Rprd1a, Regulation of nuclear pre-mRNA domain-containing protein 1A in Mus musculus [Q8VDS4]

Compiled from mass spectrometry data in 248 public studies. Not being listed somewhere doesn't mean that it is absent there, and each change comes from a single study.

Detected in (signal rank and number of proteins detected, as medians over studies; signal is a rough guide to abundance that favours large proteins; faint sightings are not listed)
* forebrain excitatory neurons	no. 860 of 4700 (1 study)
* lung adenocarcinoma cells	no. 1000 of 5500 (1 study)
* dentate gyrus granule cell layer	no. 830 of 3700 (1 study)
* retinal progenitor cells	no. 1400 of 4700 (1 study)
* small cell lung cancer cells	no. 1600 of 5700 (1 study)
* neural stem cells	no. 1700 of 6000 (2 studies, 1600 to 1800)
* neocortex	no. 1600 of 5100 (1 study)
* spermatocytes	no. 1900 of 7000 (1 study)
* KPK cells	no. 1400 of 3700 (1 study)
* round spermatids	no. 2000 of 7000 (1 study)
* inhibitory forebrain neurons	no. 1500 of 3800 (1 study)
* KP-1 cells	no. 1500 of 3600 (1 study)
* thymus	no. 2300 of 7900 (2 studies, 2200 to 2500)
* embryo	no. 2000 of 5700 (1 study)
* glomerulus	no. 2300 of 7400 (2 studies, 2000 to 2600)
* embryo head	no. 2300 of 7400 (1 study)
* tail tendon	no. 1300 of 2300 (1 study)
* spinal cord stem cell cultures	no. 1900 of 4900 (1 study)
* embryonic cerebral cortex	no. 2200 of 6200 (2 studies, 1800 to 2600)
* Pfa1 cells	no. 1800 of 4100 (1 study)
* intestinal crypts	no. 1800 of 4100 (1 study)
* mini-oocytes	no. 2300 of 6000 (1 study)
* head	no. 2200 of 5800 (1 study)
* muscle stem cells	no. 2300 of 5900 (2 studies, 1800 to 2800)
* ovary	no. 2600 of 7900 (1 study)
* hippocampal CA pyramidal cell layer	no. 1800 of 3800 (1 study)
* neural retina	no. 2400 of 6200 (2 studies, 2200 to 2600)
* hematopoietic progenitor cells	no. 2500 of 6600 (1 study)
* cortical GFP-negative cells	no. 2200 of 4700 (1 study)
* BMA3.1A7 cells	no. 2400 of 5500 (1 study)
* primary neurons	no. 3100 of 9200 (1 study)
* olfactory bulb	no. 2400 of 5200 (2 studies, 2300 to 2500)
* morula	no. 1900 of 3300 (1 study)
* MIN6 cells	no. 3000 of 8300 (1 study)
* kidney glomerulus	no. 3200 of 8800 (1 study)
* Hoxb8 progenitor cells	no. 2400 of 4800 (1 study)
* somites	no. 3000 of 7500 (1 study)
* neuroblastoma tumor	no. 3200 of 8200 (2 studies, 2400 to 4100)
* hepatoma cells	no. 3400 of 8600 (1 study)
* NIH-3T3 cells	no. 3000 of 6800 (1 study)
* cerebellum	no. 3000 of 6700 (4 studies, 1900 to 4200)
* embryonic stem cells	no. 2700 of 5200 (19 studies, middle half 1900 to 3000)
* anterior presomitic mesoderm	no. 3300 of 7500 (1 study)
* CLU177 cells	no. 2400 of 4100 (1 study)
* immortalized bone marrow-derived macrophages	no. 2600 of 4900 (2 studies, 2200 to 3100)
* spermatogonia	no. 3200 of 7300 (1 study)
* retina	no. 2800 of 5400 (6 studies, 2400 to 4900)
* microglia	no. 3100 of 6300 (7 studies, 1700 to 3900)
* astrocytes	no. 3200 of 6800 (2 studies, 2400 to 4000)
* posterior presomitic mesoderm	no. 3400 of 7400 (1 study)
* GT1-7 cells	no. 2500 of 4200 (1 study)
* cortical neurons	no. 3000 of 5500 (7 studies, 1700 to 4100)
* pluripotent stem cells	no. 3400 of 7000 (1 study)
* spleen B cells	no. 3100 of 5900 (2 studies, 2900 to 3300)
* blastocyst	no. 2700 of 4400 (3 studies, 2600 to 2900)
* lung tumor	no. 2700 of 4400 (1 study)
* testis	no. 3600 of 7800 (4 studies, 3300 to 4400)
* gastruloids	no. 2900 of 5000 (1 study)
* ML-1 cells	no. 3400 of 7000 (1 study)
* Th17 cells	no. 3200 of 6000 (1 study)
* B16-F10 cells	no. 3600 of 7400 (1 study)
* blood progenitor cells	no. 3800 of 8300 (1 study)
* podocytes	no. 3600 of 7400 (1 study)
* pancreatic epithelial cells	no. 3100 of 5400 (1 study)
* LM3 cells	no. 3200 of 5800 (1 study)
* hypothalamus	no. 3500 of 6700 (4 studies, 3100 to 4000)
* RAW264.7 cells	no. 3300 of 5700 (2 studies, 2800 to 3700)
* striatum	no. 3400 of 6100 (6 studies, 2700 to 4900)
* cardiac outflow tract	no. 3400 of 6200 (1 study)
* cortical cultures	no. 2800 of 4200 (1 study)
* hippocampus	no. 3500 of 6300 (14 studies, middle half 2800 to 3800)
* fibroblasts	no. 3500 of 6400 (2 studies, 2800 to 4200)
* embryonic fibroblasts	no. 3600 of 6600 (10 studies, middle half 2700 to 3800)
* dentate gyrus	no. 3000 of 4700 (1 study)
* forebrain	no. 3900 of 7600 (1 study)
* midbrain	no. 3200 of 5100 (1 study)
* heart	no. 3100 of 4900 (1 study)
* bone marrow pro/pre-B cells	no. 2900 of 4200 (1 study)
* hippocampal neurons	no. 3800 of 7300 (2 studies, 3500 to 4200)
* MutuDC cells	no. 3600 of 6400 (1 study)
* cerebral cortex	no. 3700 of 6700 (6 studies, 1900 to 5100)
* pancreatic islets	no. 3900 of 7200 (4 studies, 2300 to 4700)
* lymph node T cells	no. 3800 of 7000 (1 study)
* naive CD4+ T cells	no. 3100 of 4500 (1 study)
* mIMCD-3 cells	no. 3300 of 5100 (2 studies, 2900 to 3600)
* brain	no. 3600 of 6300 (22 studies, middle half 3000 to 3900)
* cortical neurons (Mus musculus with West Nile virus)	no. 3200 of 4800 (1 study)
* LLC cells	no. 3400 of 5500 (1 study)
* marginal zone B cells	no. 3300 of 4900 (1 study)
* splenic marginal zone B cells	no. 3300 of 4900 (1 study)
* prefrontal cortex	no. 3600 of 5700 (2 studies, 3400 to 3800)
* peritoneal macrophages	no. 4000 of 6800 (1 study)
* CGR8 cells	no. 3700 of 6000 (1 study)
* pancreatic cancer cells	no. 4100 of 7100 (1 study)
* BV-2 cells	no. 3900 of 6200 (3 studies, 2900 to 4100)
* bone marrow-derived macrophages	no. 4400 of 7800 (3 studies, 3500 to 4500)
* CD8+ T cells	no. 4200 of 7400 (6 studies, 3200 to 4900)
* glomeruli	no. 4900 of 9700 (1 study)
* CD4+ T cells	no. 4300 of 7400 (3 studies, 3700 to 4700)
* lung	no. 4900 of 9100 (3 studies, 3800 to 6500)
* nucleus accumbens	no. 3700 of 5400 (1 study)
* skeletal muscle	no. 4500 of 7500 (2 studies, 4200 to 4700)
* colon epithelium (Mus musculus with Citrobacter rodentium)	no. 4100 of 6300 (1 study)
* lung fibroblasts	no. 4400 of 7100 (1 study)
* brain endothelial cells	no. 4200 of 6400 (2 studies, 3700 to 4600)
* B cells	no. 4300 of 6800 (2 studies, 3800 to 4800)
* kidney	no. 4600 of 7700 (6 studies, 2500 to 5200)
* primary myoblasts	no. 4100 of 6000 (1 study)
* intestine	no. 4700 of 7800 (2 studies, 3900 to 5500)
* dorsal root ganglion	no. 5000 of 8800 (2 studies, 4500 to 5500)
* spinal cord macrophages	no. 4900 of 8400 (1 study)
* T cells	no. 4400 of 6800 (2 studies, 4200 to 4700)
* thalamus	no. 5100 of 8800 (1 study)
* Th2 cells	no. 4700 of 7200 (1 study)
* spleen	no. 5100 of 8600 (3 studies, 4700 to 5700)
* cortex	no. 4500 of 6700 (1 study)
* colon epithelial cells	no. 4900 of 7700 (1 study)
* activated B cells	no. 4900 of 7800 (2 studies, 4400 to 5500)
* mast cells	no. 4600 of 6600 (1 study)
* cultured microglia	no. 4800 of 7000 (1 study)
* C2C12 cells	no. 4800 of 7200 (1 study)
* mammary xenograft tumor (Homo sapiens with Mus musculus)	no. 5100 of 8100 (1 study)
* liver	no. 5200 of 8300 (8 studies, middle half 4400 to 5400)
* Hepa 1-6 cells	no. 5200 of 7800 (1 study)
* IMG microglial cells	no. 5300 of 8100 (1 study)

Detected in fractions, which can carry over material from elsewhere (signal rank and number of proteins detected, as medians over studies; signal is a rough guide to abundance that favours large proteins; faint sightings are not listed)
* brain, pericentric heterochromatin	no. 410 of 2800 (1 study)
* brain, nucleus	no. 460 of 3100 (1 study)
* liver, nucleus	no. 680 of 2800 (1 study)
* embryonic stem cells, chromatin	no. 2000 of 7900 (1 study)
* hippocampus, cytosol	no. 2200 of 7800 (1 study)
* cerebral cortex, cytosol	no. 2300 of 8200 (1 study)

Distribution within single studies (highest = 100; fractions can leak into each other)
* blastocyst 100, late 1-cell embryo 72, MII oocytes 63, 8-cell embryo 52, down to 4-cell embryo 27
* brain nucleus 100, brain pericentric heterochromatin 92, liver nucleus 48, liver pericentric heterochromatin 19
* microglia 100, BV-2 cells 19, cultured microglia 7
* brain 100, kidney 86, liver 57
* fractions of neural stem cells: nucleus 100, whole 48, cytosol 36

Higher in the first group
* cultured mouse cells with mutant ZNG1 vs cultured mouse cells with wild-type ZNG1 | ZNG1 mutant vs wild type, both with Beng50 | 2.1-fold (n=4)
* mouse embryonic stem cells (E14TG2a) differentiated towards epiblast-like cells | 72 h of epiblast-like cell induction vs untreated | 1.5-fold (n=4)
* mouse E14Tg2a embryonic stem cells | serum/LIF steady state vs 2iL ground state | 2.5-fold (n=3)
* mouse E14Tg2a embryonic stem cells | 2iL to serum/LIF for 7 days vs 2iL | 1.9-fold (n=3)
* mouse E14 embryonic stem cells | mTOR inhibitor (48 h) vs untreated | 1.8-fold (n=3)
* heart tissue of mice | heterozygous Chchd10 mutant knock-in vs wild type | 1.7-fold (n=4)
* immortalized mouse macrophages (wild type) | LPS (6 h) vs untreated | 2.2-fold (n=3)
* immortalized mouse macrophages (wild type) | LPS (24 h) vs untreated | 2.4-fold (n=3)
* immortalized mouse macrophages with CRISPR MARCKS knockout | LPS (6 h) vs untreated, in MARCKS knockout cells | 3.1-fold (n=3)
* immortalized mouse macrophages with CRISPR MARCKS knockout | LPS (24 h) vs untreated, in MARCKS knockout cells | 1.9-fold (n=3)
* quiescent primary lung fibroblasts from mice, grown to confluence in culture | 450 mOsm/l medium vs 350 mOsm/l control, both at 37 °C | 1.3-fold (n=2)
* oocyte-like cells (mini-oocytes) induced in culture from mouse embryonic stem cells vs fully grown oocytes collected from ovaries of mice | 4F mini-oocytes (day 21) vs in vivo fully grown oocytes | 4.4-fold (n=3)
* oocyte-like cells (mini-oocytes) induced in culture from mouse embryonic stem cells vs fully grown oocytes collected from ovaries of mice | 8F mini-oocytes (day 21) vs in vivo fully grown oocytes | 3.5-fold (n=3)
* primary hepatocytes isolated from liver of adult male C57BL/6NTac mice and 2D-cultured vs liver of adult male C57BL/6NTac mice | 24 h 2D culture of primary hepatocytes vs whole liver | 1.9-fold (n=8)

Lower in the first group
* primary B cells from mouse lymph nodes, activated in culture | LPS + IL-4 stimulation vs naive | 2.1-fold (n=3)
* CD19+ B cells sorted from lymph nodes of adult C57BL/6 mice | LPS and IL-4 (24 h) vs naive | 1.7-fold (n=3)
* B cells purified from lymph nodes of adult C57BL/6 mice | anti-CD40 (40 h) vs naive | 2.3-fold (n=3)
* cytoplasmic fraction of bone marrow cells from INR leukemic mice co-cultured with bone marrow endothelial cells | Compound 27 Elovl1 inhibitor (5 days) vs vehicle | 1.7-fold (n=3)
* membrane fraction of bone marrow cells from INR leukemic mice co-cultured with bone marrow endothelial cells | Compound 27 Elovl1 inhibitor (7 days) vs vehicle | 2-fold (n=3)
* sorted CD45-intermediate B220-intermediate IgM-negative pro- and pre-B cell precursors from bone marrow of mice | leukemia with heterozygous mutant IL7R vs control pro/pre-B cells | 1.6-fold (n=3)
* mouse embryonic fibroblasts and early iPSC colonies during reprogramming with Yamanaka factors | CYLD-deficient vs wild-type, day 3 of reprogramming | 1.8-fold (n=3)
* chromatin purified by SPACE from 46C mouse embryonic stem cells | 2i + LIF medium vs serum + LIF medium | 1.7-fold (n=2)
* neutrophils differentiated from mouse Hoxb8 cells for 4 days vs mouse Hoxb8 cell-derived progenitors, before differentiation | day 4 neutrophils vs day 0 progenitors, control cells | 2.4-fold (n=3)
* mini-gut organoids grown from mouse Lgr5+ intestinal stem cells in Matrigel | differentiated enterocyte-like state (Wnt inhibition with IWP-2) vs crypt-like state (Wnt stimulation with CHIR99021) | 2.7-fold (n=3)
* mini-gut organoids grown in Matrigel from mouse Lgr5+ intestinal stem cells | differentiated (Wnt inhibition, IWP-2) vs crypt-like (Wnt stimulation, CHIR99021) | 2.8-fold (n=3)
* kidney of C57BL/6J mice | 4 weeks vs 1 week of age | 1.6-fold (n=10)
* late 1-cell embryos of B6D2F1 mice vs metaphase II oocytes of B6D2F1 mice | late 1-cell embryos vs MII oocytes | 25-fold (n=2)
* quiescent primary lung fibroblasts from mice, grown to confluence in culture | 32 °C vs 37 °C, both in 350 mOsm/l medium | 1.3-fold (n=2)
* oocytes isolated from mouse ovaries | postnatal day 15 vs day 10 | 2.4-fold (n=6)
* pancreatic islets of female mice | beta-cell Vps41 knockout vs floxed control | 1.7-fold (n=3)

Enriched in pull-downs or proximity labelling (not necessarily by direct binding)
* anti-pSer2-RNAPII immunoprecipitates from mouse embryonic fibroblasts vs anti-IgG control immunoprecipitates from mouse embryonic fibroblasts | pSer2-RNAPII pull-down vs IgG control | quantified only in pSer2-RNAPII IP (n=3)

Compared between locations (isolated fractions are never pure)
* Mus musculus | dentate gyrus granule cells vs CA pyramidal cells | 3.4-fold higher (n=2)
* Mus musculus nuclear extract | kidney vs liver, ZT7 | 1.6-fold higher (n=3)
* Mus musculus | liver vs brain | 1.8-fold lower (n=2)
* mouse neural stem cells | nucleus vs whole cell input | 2-fold higher (n=4)
* mouse neural stem cells | nucleus vs cytosol | 2.7-fold higher (n=4)

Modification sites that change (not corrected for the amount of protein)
* S156 phosphorylation (Q8VDS4): mouse 3T3-L1 adipocytes differentiated in culture | chronic insulin vs untreated, both insulin-stimulated | 1.6-fold higher (n=4)
* S156 phosphorylation (Q8VDS4): mouse Ba/F3 pro-B cells expressing JAK2 | EPO vs untreated, wild-type JAK2 | 1.6-fold lower (n=4)
* S156 phosphorylation (Q8VDS4): mouse Ba/F3 pro-B cells expressing JAK2 | ruxolitinib and EPO vs EPO alone, wild-type JAK2 | 1.8-fold higher (n=4)
* S156 phosphorylation (Q8VDS4): mouse Ba/F3 cells expressing FLT3-ITD with the insertion in the juxtamembrane domain | quizartinib (24 h) vs untreated | 1.8-fold higher (n=4)
* S156 phosphorylation (Q8VDS4): mouse embryonic stem cells (E14TG2a) differentiated towards epiblast-like cells | 72 h of epiblast-like cell induction vs untreated | 3.4-fold lower (n=4)